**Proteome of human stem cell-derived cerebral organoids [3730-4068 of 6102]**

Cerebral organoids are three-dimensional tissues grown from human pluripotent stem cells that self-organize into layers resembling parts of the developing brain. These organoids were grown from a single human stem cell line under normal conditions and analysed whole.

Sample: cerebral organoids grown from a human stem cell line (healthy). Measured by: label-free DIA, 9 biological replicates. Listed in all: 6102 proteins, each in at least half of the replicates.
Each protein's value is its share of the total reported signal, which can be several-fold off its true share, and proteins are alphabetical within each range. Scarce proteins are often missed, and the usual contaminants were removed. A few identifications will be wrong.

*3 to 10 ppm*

| Gene name | Name |
| --- | --- |
| ACACA | Acetyl-CoA carboxylase 1 |
| ACAD10 | Acyl-CoA dehydrogenase family member 10 |
| ACVR2A | Activin receptor type-2A |
| ADCYAP1R1 | Pituitary adenylate cyclase-activating polypeptide type I receptor |
| ADPGK | ADP-dependent glucokinase |
| AFG3L2 | Mitochondrial inner membrane m-AAA protease component AFG3L2 |
| AFTPH | Aftiphilin |
| AGAP3 | Arf-GAP with GTPase, ANK repeat and PH domain-containing protein 3 |
| ANKHD1 | Ankyrin repeat and KH domain-containing protein 1 |
| AP3B2 | AP-3 complex subunit beta-2 |
| AQR | RNA helicase aquarius |
| ARHGAP39 | Rho GTPase-activating protein 39 |
| ARHGEF16 | Rho guanine nucleotide exchange factor 16 |
| ARHGEF2 | Rho guanine nucleotide exchange factor 2 |
| ARHGEF7 | Rho guanine nucleotide exchange factor 7 |
| ASTN1 | Astrotactin-1 |
| ATL1 | Atlastin-1 |
| ATP6AP1 | V-type proton ATPase subunit S1 |
| ATRN | Attractin |
| BABAM1 | BRISC and BRCA1-A complex member 1 |
| BAG2 | BAG family molecular chaperone regulator 2 |
| BCAP31 | B-cell receptor-associated protein 31 |
| BCL9L | B-cell CLL/lymphoma 9-like protein |
| BMP3 | Bone morphogenetic protein 3 |
| BORCS7 | BLOC-1-related complex subunit 7 |
| C10orf67 | Uncharacterized protein C10orf67, mitochondrial |
| C12orf57 | Protein C10 |
| C1orf122 | Uncharacterized protein C1orf122 |
| C5orf24 | UPF0461 protein C5orf24 |
| CA1 | Carbonic anhydrase 1 |
| CADM2 | Cell adhesion molecule 2 |
| CAMK1D | Calcium/calmodulin-dependent protein kinase type 1D |
| CAMSAP3 | Calmodulin-regulated spectrin-associated protein 3 |
| CAPN5 | Calpain-5 |
| CARM1 | Histone-arginine methyltransferase CARM1 |
| CBL | E3 ubiquitin-protein ligase CBL |
| CBX4 | E3 SUMO-protein ligase CBX4 |
| CBX8 | Chromobox protein homolog 8 |
| CCDC102A | Coiled-coil domain-containing protein 102A |
| CCDC12 | Coiled-coil domain-containing protein 12 |
| CCDC134 | Coiled-coil domain-containing protein 134 |
| CCDC144CP | Putative coiled-coil domain-containing protein 144C |
| CCDC174 | Coiled-coil domain-containing protein 174 |
| CCDC80 | Coiled-coil domain-containing protein 80 |
| CCDC85C | Coiled-coil domain-containing protein 85C |
| CCDC88A | Girdin |
| CDC42BPA | Serine/threonine-protein kinase MRCK alpha |
| CDC42BPB | Serine/threonine-protein kinase MRCK beta |
| CDK9 | Cyclin-dependent kinase 9 |
| CDR2L | Cerebellar degeneration-related protein 2-like |
| CGN | Cingulin |
| CHM | Rab proteins geranylgeranyltransferase component A 1 |
| CHML | Rab proteins geranylgeranyltransferase component A 2 |
| CHMP7 | Charged multivesicular body protein 7 |
| CLSTN3 | Calsyntenin-3 |
| CMTR1 | Cap-specific mRNA (nucleoside-2'-O-)-methyltransferase 1 |
| COA7 | Cytochrome c oxidase assembly factor 7 |
| COBLL1 | Cordon-bleu protein-like 1 |
| COMMD1 | COMM domain-containing protein 1 |
| COMMD5 | COMM domain-containing protein 5 |
| COQ6 | Ubiquinone biosynthesis monooxygenase COQ6, mitochondrial |
| COQ9 | Ubiquinone biosynthesis protein COQ9, mitochondrial |
| CPNE8/CPNE9/CPNE5 | Copine-8 |
| CRYAA | Alpha-crystallin A chain |
| CSF1 | Macrophage colony-stimulating factor 1 |
| CSMD1 | CUB and sushi domain-containing protein 1 |
| CTSK | Cathepsin K |
| CUEDC1 | CUE domain-containing protein 1 |
| CUL4A | Cullin-4A |
| CUX1 | Homeobox protein cut-like 1 |
| CYP27A1 | Sterol 26-hydroxylase, mitochondrial |
| CYTH1 | Cytohesin-1 |
| DACH1 | Dachshund homolog 1 |
| DACT3 | Dapper homolog 3 |
| DAP3 | Small ribosomal subunit protein mS29 |
| DCBLD2 | Discoidin, CUB and LCCL domain-containing protein 2 |
| DCHS1 | Protocadherin-16 |
| DCTN5 | Dynactin subunit 5 |
| DHFR | Dihydrofolate reductase |
| DHX16 | Pre-mRNA-splicing factor ATP-dependent RNA helicase DHX16 |
| DNAJB6 | DnaJ homolog subfamily B member 6 |
| DNM2 | Dynamin-2 |
| DNMT3A | DNA (cytosine-5)-methyltransferase 3A |
| DOCK7 | Dedicator of cytokinesis protein 7 |
| DPY30 | Protein dpy-30 homolog |
| DSG2 | Desmoglein-2 |
| DTD2 | D-aminoacyl-tRNA deacylase 2 |
| ECHDC3 | Enoyl-CoA hydratase domain-containing protein 3, mitochondrial |
| EHMT2 | Histone-lysine N-methyltransferase EHMT2 |
| ELP4 | Elongator complex protein 4 |
| EPHB2 | Ephrin type-B receptor 2 |
| EPM2A | Laforin |
| EPS8L1 | Epidermal growth factor receptor kinase substrate 8-like protein 1 |
| ERAP2 | Endoplasmic reticulum aminopeptidase 2 |
| ERBIN | Erbin |
| ERCC5 | DNA excision repair protein ERCC-5 |
| ERCC6 | DNA excision repair protein ERCC-6 |
| ETFDH | Electron transfer flavoprotein-ubiquinone oxidoreductase, mitochondrial |
| FAM107B | Protein FAM107B |
| FAM114A1 | Protein NOXP20 |
| FAM162A | Protein FAM162A |
| FARS2 | Phenylalanine--tRNA ligase, mitochondrial |
| FBP1 | Fructose-1,6-bisphosphatase 1 |
| FBXO42 | F-box only protein 42 |
| FEZ1 | Fasciculation and elongation protein zeta-1 |
| FGFBP3 | Fibroblast growth factor-binding protein 3 |
| FOXO3 | Forkhead box protein O3 |
| FRA10AC1 | Protein FRA10AC1 |
| FYTTD1 | UAP56-interacting factor |
| GABARAP/GABARAPL1 | Gamma-aminobutyric acid receptor-associated protein |
| GABPB1 | GA-binding protein subunit beta-1 |
| GALK2 | N-acetylgalactosamine kinase |
| GAS6 | Growth arrest-specific protein 6 |
| GAS7 | Growth arrest-specific protein 7 |
| GATAD2B | Transcriptional repressor p66-beta |
| GCC1 | GRIP and coiled-coil domain-containing protein 1 |
| GCFC2 | Intron Large complex component GCFC2 |
| GDAP1L1 | Ganglioside-induced differentiation-associated protein 1-like 1 |
| GFOD2 | Glucose-fructose oxidoreductase domain-containing protein 2 |
| GGA1 | ADP-ribosylation factor-binding protein GGA1 |
| GGT7 | Glutathione hydrolase 7 |
| GLCE | D-glucuronyl C5-epimerase |
| GLYR1 | Cytokine-like nuclear factor N-PAC |
| GMEB2 | Glucocorticoid modulatory element-binding protein 2 |
| GNB3 | Guanine nucleotide-binding protein G(I)/G(S)/G(T) subunit beta-3 |
| GOLM2 | Protein GOLM2 |
| GPATCH11 | G patch domain-containing protein 11 |
| GPC2 | Glypican-2 |
| GPRIN3 | G protein-regulated inducer of neurite outgrowth 3 |
| GPSM2/GPSM1 | G-protein-signaling modulator 2 |
| GRWD1 | Glutamate-rich WD repeat-containing protein 1 |
| GSKIP | GSK3B-interacting protein |
| GTF3C4 | General transcription factor 3C polypeptide 4 |
| GUF1 | Translation factor GUF1, mitochondrial |
| HECTD1 | E3 ubiquitin-protein ligase HECTD1 |
| HEXIM2 | Protein HEXIM2 |
| HMBS | Porphobilinogen deaminase |
| HMG20B | SWI/SNF-related matrix-associated actin-dependent regulator of chromatin subfamily E member 1-related |
| HNMT | Histamine N-methyltransferase |
| HOMER3 | Homer protein homolog 3 |
| HSD17B14 | L-fucose dehydrogenase |
| HSDL1 | Inactive hydroxysteroid dehydrogenase-like protein 1 |
| HSF1 | Heat shock factor protein 1 |
| IFIT1 | Antiviral innate immune response effector IFIT1 |
| IFT140 | Intraflagellar transport protein 140 homolog |
| INHBE | Inhibin beta E chain |
| INPP5A | Inositol polyphosphate-5-phosphatase A |
| INTS12 | Integrator complex subunit 12 |
| IRF2BP1 | Interferon regulatory factor 2-binding protein 1 |
| IRS1 | Insulin receptor substrate 1 |
| ISG15 | Ubiquitin-like protein ISG15 |
| ITGAV | Integrin alpha-V |
| KBTBD4 | Kelch repeat and BTB domain-containing protein 4 |
| KCNAB2 | Voltage-gated potassium channel subunit beta-2 |
| KCNJ13 | Inward rectifier potassium channel 13 |
| KCTD3 | BTB/POZ domain-containing protein KCTD3 |
| KDM3B | Lysine-specific demethylase 3B |
| KHDC4 | KH homology domain-containing protein 4 |
| KIAA0513 | Uncharacterized protein KIAA0513 |
| KIF16B | Kinesin-like protein KIF16B |
| KPNA2 | Importin subunit alpha-1 |
| KREMEN2 | Kremen protein 2 |
| KRI1 | Protein KRI1 homolog |
| LCA5 | Lebercilin |
| LIAS | Lipoyl synthase, mitochondrial |
| LIX1L | LIX1-like protein |
| LRATD2 | Protein LRATD2 |
| LRRC40 | Leucine-rich repeat-containing protein 40 |
| LTBP1 | Latent-transforming growth factor beta-binding protein 1 |
| MAGI2 | Membrane-associated guanylate kinase, WW and PDZ domain-containing protein 2 |
| MAGT1 | Dolichyl-diphosphooligosaccharide--protein glycosyltransferase subunit MAGT1 |
| MAP2K2 | Dual specificity mitogen-activated protein kinase kinase 2 |
| MCM4 | DNA replication licensing factor MCM4 |
| MED15 | Mediator of RNA polymerase II transcription subunit 15 |
| MEIS2 | Homeobox protein Meis2 |
| MEPCE | 7SK snRNA methylphosphate capping enzyme |
| MINDY1 | Ubiquitin carboxyl-terminal hydrolase MINDY-1 |
| MKI67 | Proliferation marker protein Ki-67 |
| MKRN2 | E3 ubiquitin-protein ligase makorin-2 |
| MNT | Max-binding protein MNT |
| MPHOSPH8 | M-phase phosphoprotein 8 |
| MRNIP | MRN complex-interacting protein |
| MRPS16 | Small ribosomal subunit protein bS16m |
| MRPS18B | Small ribosomal subunit protein mS40 |
| MRPS31 | Small ribosomal subunit protein mS31 |
| MTMR3 | Phosphatidylinositol-3,5-bisphosphate 3-phosphatase MTMR3 |
| MTRF1 | Peptide chain release factor 1, mitochondrial |
| MTURN | Maturin |
| MVB12B | Multivesicular body subunit 12B |
| MYO1B | Unconventional myosin-Ib |
| MZT2B | Mitotic-spindle organizing protein 2B |
| NAV2 | Neuron navigator 2 |
| NCBP1 | Nuclear cap-binding protein subunit 1 |
| NCKIPSD | NCK-interacting protein with SH3 domain |
| NCS1 | Neuronal calcium sensor 1 |
| NDEL1 | Nuclear distribution protein nudE-like 1 |
| NDUFA4 | Cytochrome c oxidase subunit NDUFA4 |
| NDUFA5 | NADH dehydrogenase [ubiquinone] 1 alpha subcomplex subunit 5 |
| NDUFA8 | NADH dehydrogenase [ubiquinone] 1 alpha subcomplex subunit 8 |
| NFX1 | Transcriptional repressor NF-X1 |
| NKIRAS2 | NF-kappa-B inhibitor-interacting Ras-like protein 2 |
| NLGN1 | Neuroligin-1 |
| NLGN2 | Neuroligin-2 |
| NME6 | Nucleoside diphosphate kinase 6 |
| NOP16 | Nucleolar protein 16 |
| NOTCH1 | Neurogenic locus notch homolog protein 1 |
| NPTX2 | Neuronal pentraxin-2 |
| NRGN | Neurogranin |
| NRXN3 | Neurexin-3 |
| NSD2 | Histone-lysine N-methyltransferase NSD2 |
| NUDT16L1 | Tudor-interacting repair regulator protein |
| NUP160 | Nuclear pore complex protein Nup160 |
| NXF1 | Nuclear RNA export factor 1 |
| OARD1 | ADP-ribose glycohydrolase OARD1 |
| OCLN | Occludin |
| ODF2 | Outer dense fiber protein 2 |
| OXR1 | Oxidation resistance protein 1 |
| PANK1 | Pantothenate kinase 1 |
| PANK2 | Pantothenate kinase 2, mitochondrial |
| PCM1 | Pericentriolar material 1 protein |
| PCP4 | Calmodulin regulator protein PCP4 |
| PEG10 | Retrotransposon-derived protein PEG10 |
| PES1 | Pescadillo homolog |
| PEX11B | Peroxisomal membrane protein 11B |
| PFKFB4 | 6-phosphofructo-2-kinase/fructose-2,6-bisphosphatase 4 |
| PHF1 | PHD finger protein 1 |
| PHF10 | PHD finger protein 10 |
| PITPNA | Phosphatidylinositol transfer protein alpha isoform |
| PJA2 | E3 ubiquitin-protein ligase Praja-2 |
| PLP1 | Myelin proteolipid protein |
| PLXNC1 | Plexin-C1 |
| PNPLA8 | Calcium-independent phospholipase A2-gamma |
| POLG | DNA polymerase subunit gamma-1 |
| PPOX | Protoporphyrinogen oxidase |
| PPP2R5E | Serine/threonine-protein phosphatase 2A 56 kDa regulatory subunit epsilon isoform |
| PRKAA1 | 5'-AMP-activated protein kinase catalytic subunit alpha-1 |
| PRKAR1B | cAMP-dependent protein kinase type I-beta regulatory subunit |
| PRXL2B | Prostamide/prostaglandin F synthase |
| PSMG1 | Proteasome assembly chaperone 1 |
| PSMG2 | Proteasome assembly chaperone 2 |
| PTER | N-acetyltaurine hydrolase |
| PTPN23 | Tyrosine-protein phosphatase non-receptor type 23 |
| PUS1 | Pseudouridylate synthase 1 homolog |
| QRICH1 | Transcriptional regulator QRICH1 |
| RAB3C | Ras-related protein Rab-3C |
| RAB3GAP2 | Rab3 GTPase-activating protein non-catalytic subunit |
| RAD21 | Double-strand-break repair protein rad21 homolog |
| RAP1GAP2 | Rap1 GTPase-activating protein 2 |
| RARRES2 | Retinoic acid receptor responder protein 2 |
| RBM47 | RNA-binding protein 47 |
| RBM5 | RNA-binding protein 5 |
| RBMS3 | RNA-binding motif, single-stranded-interacting protein 3 |
| RBMX2 | RNA-binding motif protein, X-linked 2 |
| RDH14 | Retinol dehydrogenase 14 |
| REXO2 | Oligoribonuclease, mitochondrial |
| RFC4 | Replication factor C subunit 4 |
| RFK | Riboflavin kinase |
| RFTN1 | Raftlin |
| RIC8A | Chaperone Ric-8A |
| RPN2 | Dolichyl-diphosphooligosaccharide--protein glycosyltransferase subunit 2 |
| RPP25 | Ribonuclease P protein subunit p25 |
| RPS15 | Small ribosomal subunit protein uS19 |
| RRAS | Ras-related protein R-Ras |
| RRP1B | Ribosomal RNA processing protein 1 homolog B |
| RSPO3 | R-spondin-3 |
| RSRC1 | Serine/Arginine-related protein 53 |
| SALL2 | Sal-like protein 2 |
| SAR1A | Small COPII coat GTPase SAR1A |
| SCAMP1 | Secretory carrier-associated membrane protein 1 |
| SCG3 | Secretogranin-3 |
| SCGN | Secretagogin |
| SEC22B | Vesicle-trafficking protein SEC22b |
| SEC61B | Protein transport protein Sec61 subunit beta |
| SELENOO | Protein adenylyltransferase SelO, mitochondrial |
| SEMA6D | Semaphorin-6D |
| SH2B1 | SH2B adapter protein 1 |
| SIL1 | Nucleotide exchange factor SIL1 |
| SIPA1L3 | Signal-induced proliferation-associated 1-like protein 3 |
| SLC25A1 | Tricarboxylate transport protein, mitochondrial |
| SLC25A22 | Mitochondrial glutamate carrier 1 |
| SLU7 | Pre-mRNA-splicing factor SLU7 |
| SMAP | Small acidic protein |
| SMARCA4 | SWI/SNF-related matrix-associated actin-dependent regulator of chromatin subfamily A member 4 |
| SMARCC1 | SWI/SNF complex subunit SMARCC1 |
| SMARCD3 | SWI/SNF-related matrix-associated actin-dependent regulator of chromatin subfamily D member 3 |
| SMC3 | Structural maintenance of chromosomes protein 3 |
| SMCHD1 | Structural maintenance of chromosomes flexible hinge domain-containing protein 1 |
| SMYD3 | Histone-lysine N-methyltransferase SMYD3 |
| SNRPN | Small nuclear ribonucleoprotein-associated protein N |
| SNX4 | Sorting nexin-4 |
| SORCS2 | VPS10 domain-containing receptor SorCS2 |
| SOX9 | Transcription factor SOX-9 |
| SPART | Spartin |
| SPATS2 | Spermatogenesis-associated serine-rich protein 2 |
| SPECC1 | Cytospin-B |
| STAB1 | Stabilin-1 |
| STAT6 | Signal transducer and activator of transcription 6 |
| STK25/STK26/STK24 | Serine/threonine-protein kinase 25 |
| STK39 | STE20/SPS1-related proline-alanine-rich protein kinase |
| STX17 | Syntaxin-17 |
| SULF2 | Extracellular sulfatase Sulf-2 |
| TANK | TRAF family member-associated NF-kappa-B activator |
| TAX1BP1 | Tax1-binding protein 1 |
| TCAF2 | TRPM8 channel-associated factor 2 |
| TCHH | Trichohyalin |
| TDRD3 | Tudor domain-containing protein 3 |
| TFCP2 | Alpha-globin transcription factor CP2 |
| TGM2 | Protein-glutamine gamma-glutamyltransferase 2 |
| THUMPD3 | tRNA (guanine(6)-N(2))-methyltransferase THUMP3 |
| TIMM44 | Mitochondrial import inner membrane translocase subunit TIM44 |
| TLK2 | Serine/threonine-protein kinase tousled-like 2 |
| TMED8 | Protein TMED8 |
| TMOD1 | Tropomodulin-1 |
| TMX1 | Thioredoxin-related transmembrane protein 1 |
| TNRC6B | Trinucleotide repeat-containing gene 6B protein |
| TOMM22 | Mitochondrial import receptor subunit TOM22 homolog |
| TP53BP2 | Apoptosis-stimulating of p53 protein 2 |
| TRIM9 | E3 ubiquitin-protein ligase TRIM9 |
| TRMT2A | tRNA (uracil-5-)-methyltransferase homolog A |
| TSC22D4 | TSC22 domain family protein 4 |
| TSG101 | Tumor susceptibility gene 101 protein |
| UBAP2 | Ubiquitin-associated protein 2 |
| UBE2A | Ubiquitin-conjugating enzyme E2 A |
| UBXN4 | UBX domain-containing protein 4 |
| VCPIP1 | Deubiquitinating protein VCPIP1 |
| VLDLR | Very low-density lipoprotein receptor |
| VPS25 | Vacuolar protein-sorting-associated protein 25 |
| VPS36 | Vacuolar protein-sorting-associated protein 36 |
| VPS9D1 | VPS9 domain-containing protein 1 |
| VWA8 | von Willebrand factor A domain-containing protein 8 |
| WBP4 | WW domain-binding protein 4 |
| WDR3 | WD repeat-containing protein 3 |
| WDR91 | WD repeat-containing protein 91 |
| XRCC4 | DNA repair protein XRCC4 |
| ZMAT2 | Zinc finger matrin-type protein 2 |
| ZNF24 | Zinc finger protein 24 |
| ZNF330 | Zinc finger protein 330 |
| ZNF521 | Zinc finger protein 521 |
| ZNF687 | Zinc finger protein 687 |